## Protein transport protein SEC16A homolog (MAG5), Arabidopsis thaliana [Q9FGK9]

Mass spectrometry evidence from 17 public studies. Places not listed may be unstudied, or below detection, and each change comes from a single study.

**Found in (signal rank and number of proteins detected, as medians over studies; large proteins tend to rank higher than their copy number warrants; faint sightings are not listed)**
- whole plant [#1600 of 7700 (2 studies, 1200 to 2000)]
- seedling [#2600 of 5800 (7 studies, 1000 to 4400)]
- leaf epidermis [#2200 of 3700 (1 study)]
- root [#3500 of 7100 (4 studies, 2500 to 4000)]
- seed [#3900 of 7800 (1 study)]

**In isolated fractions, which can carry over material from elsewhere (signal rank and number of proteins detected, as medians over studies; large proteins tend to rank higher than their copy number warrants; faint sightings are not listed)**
- cultured cells, clathrin-coated vesicles [#150 of 3400 (1 study)]

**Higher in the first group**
- nitrogen starvation vs control with nitrogen, in atg5 knockout — Arabidopsis thaliana plants — 1.9-fold (n=4)

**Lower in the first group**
- 72 h white light vs 0 h (etiolated) — whole seedlings of Arabidopsis thaliana Col-0 grown 3 days in the dark — 1.6-fold (n=3)
- carbon starvation vs control with carbon, in atg7 knockout — Arabidopsis thaliana plants — 1.7-fold (n=4)
- carbon starvation vs control with carbon, in atg8 nine-gene mutant — Arabidopsis thaliana plants — 1.8-fold (n=4)

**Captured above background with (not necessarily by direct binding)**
- PNET1-TurboID pull-down vs wild type — streptavidin pull-downs of biotinylated proteins from 4-day-old Arabidopsis thaliana seedlings — quantified only in PNET1-TurboID (n=2)